== PC P-38:6 ==

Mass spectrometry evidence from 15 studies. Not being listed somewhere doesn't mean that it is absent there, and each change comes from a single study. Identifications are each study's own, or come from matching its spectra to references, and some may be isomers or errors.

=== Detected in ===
blood plasma (Homo sapiens)	2 studies
blood serum (Mus musculus)	2 studies
blood plasma (Canis lupus familiaris)	1 study
MDA-MB-468 cells (Homo sapiens)	1 study
SKOV3IP1 cells (Homo sapiens)	1 study
22Rv1 cells (Homo sapiens)	1 study
umbilical cord blood plasma (Homo sapiens)	1 study
cord blood plasma (Homo sapiens)	1 study
adipose stem cells (Homo sapiens)	1 study
whole animal (Metacarcinus magister)	1 study
blood plasma (Mus musculus)	1 study
cerebral cortex (Mus musculus)	1 study
feces (Mus musculus)	1 study
CD8+ T cells (Mus musculus)	1 study
cultured cells (Trypanosoma brucei brucei)	1 study

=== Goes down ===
tetracosactide (25 weeks) vs before treatment, in blood plasma of fasted adult Beagle dogs in the tetracosactide study: 1.6-fold (n=6)
MMV688776 (0.5 µM, 5 h) vs DMSO, in cultured bloodstream-form Trypanosoma brucei brucei strain 427 cells: 2-fold (n=3)
MMV688796 (0.5 µM, 5 h) vs DMSO, in cultured bloodstream-form Trypanosoma brucei brucei strain 427 cells: 1.6-fold (n=3)
MMV688797 (0.5 µM, 5 h) vs DMSO, in cultured bloodstream-form Trypanosoma brucei brucei strain 427 cells: 1.6-fold (n=4)